GC-MS metabolites in Aurantiochytrium limacinum SR21 cells grown on glucose

Aurantiochytrium limacinum SR21, also known as Schizochytrium limacinum, is a thraustochytrid, a marine fungus-like protist that makes large amounts of the omega-3 fatty acid docosahexaenoic acid (DHA). Here the cells were grown for 72 h with glucose as the carbon source and yeast extract as the nitrogen source. The cells were then pelleted, quenched and extracted with methanol, chloroform and water. The extract was derivatized by methoximation and trimethylsilylation before GC-MS.

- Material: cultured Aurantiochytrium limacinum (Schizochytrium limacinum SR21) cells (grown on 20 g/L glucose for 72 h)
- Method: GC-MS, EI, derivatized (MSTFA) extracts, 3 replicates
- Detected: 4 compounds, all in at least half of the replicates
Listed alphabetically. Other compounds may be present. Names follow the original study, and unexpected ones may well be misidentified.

- Docosahexaenoic acid
- Glucose
- Glycine
- Phosphoric acid

DHA was detected in these cells, as expected for a thraustochytrid. In GC-MS of silylated extracts, phosphoric acid usually reflects free phosphate, either present in the cell or released from phosphorylated metabolites during preparation. The list is short and unranked, so it shows some of the compounds detected, not how abundant they are.